Title: CAR 23:0

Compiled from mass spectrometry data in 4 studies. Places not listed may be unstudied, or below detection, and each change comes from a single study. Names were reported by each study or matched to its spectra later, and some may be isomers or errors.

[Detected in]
  skeletal muscle (Danio rerio) | 1 study
  feces (Mus musculus) | 1 study
  lung (Mus musculus) | 1 study
  blood serum (Mus musculus) | 1 study